## NPSN13 Novel plant SNARE 13 in Arabidopsis thaliana

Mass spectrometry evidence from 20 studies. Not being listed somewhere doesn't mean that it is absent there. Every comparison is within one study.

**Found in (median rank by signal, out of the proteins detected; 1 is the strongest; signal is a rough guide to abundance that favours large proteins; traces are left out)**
leaf: no. 1800 of 3700 (1 study)
root: no. 2700 of 6600 (5 studies, 1700 to 4500)
seed: no. 3200 of 7800 (1 study)
whole plant: no. 2700 of 5600 (4 studies, 1300 to 4400)
seedling: no. 2700 of 4900 (4 studies, 1600 to 3900)
shoot: no. 3100 of 5300 (2 studies, 2700 to 3500)

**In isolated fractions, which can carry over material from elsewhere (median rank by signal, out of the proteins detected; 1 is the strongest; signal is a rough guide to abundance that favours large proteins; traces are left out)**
root, plasma membrane: no. 1000 of 4800 (1 study)
cultured cells, clathrin-coated vesicles: no. 960 of 3400 (1 study)
seed, polysomes: no. 1800 of 6400 (1 study)

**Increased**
Cvi-0 vs Col-0, imbibed seeds, monosomal fraction, in seeds of Arabidopsis thaliana accession Cvi-0 vs seeds of Arabidopsis thaliana accession Col-0: 3.7-fold (n=3)
Cvi-0 vs Col-0, imbibed seeds, polysomal fraction, in seeds of Arabidopsis thaliana accession Cvi-0 vs seeds of Arabidopsis thaliana accession Col-0: 4.6-fold (n=3)
nitrogen starvation vs control with nitrogen, in Arabidopsis thaliana Col-0 plants: 2-fold (n=4)

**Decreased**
imbibed (48 h) vs after-ripened seeds, monosomal fraction, in seeds of Arabidopsis thaliana accession Col-0: 3.7-fold (n=3)
24 h white light vs 0 h (etiolated), in whole seedlings of Arabidopsis thaliana Col-0 grown 3 days in the dark: 1.5-fold (n=3)
72 h white light vs 0 h (etiolated), in whole seedlings of Arabidopsis thaliana Col-0 grown 3 days in the dark: 2.1-fold (n=3)
96 h white light vs 0 h (etiolated), in whole seedlings of Arabidopsis thaliana Col-0 grown 3 days in the dark: 2.4-fold (n=3)

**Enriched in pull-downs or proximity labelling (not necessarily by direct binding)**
TurboID-YFP-LTI6b pull-down vs no-bait background control, in Col-0, in streptavidin pull-downs from 5-day-old Arabidopsis thaliana whole seedlings: quantified only in Col-0 LTI6b bait (n=3)
TurboID-YFP-LTI6b pull-down vs untagged Col-0 background, in streptavidin pull-downs from biotin-treated Col-0 seedlings expressing TurboID-YFP-LTI6b vs streptavidin pull-downs from biotin-treated Col-0 seedlings without TurboID construct: quantified only in LTI6b in Col-0 (n=3)
TurboID-YFP-LTI6b pull-down vs untagged rhm1-1 background, in streptavidin pull-downs from biotin-treated rhm1-1 mutant seedlings expressing TurboID-YFP-LTI6b vs streptavidin pull-downs from biotin-treated rhm1-1 mutant seedlings without TurboID construct: quantified only in LTI6b in rhm1-1 (n=3)
TurboID-YFP-REM1.2 vs Col-0 without TurboID, both in 0.5 M sorbitol for 15 min, in streptavidin pull-downs of biotinylated proteins from five-day-old Arabidopsis thaliana seedlings: quantified only in REM1.2 sorbitol (n=3)
TurboID-ROP6 pull-down vs TurboID-YFP alone, both mock-treated, in streptavidin pull-downs from 7-day-old Arabidopsis thaliana seedlings expressing TurboID-Venus-ROP6 vs streptavidin pull-downs from 7-day-old Arabidopsis thaliana seedlings expressing TurboID-YFP: quantified only in ROP6 mock (n=3)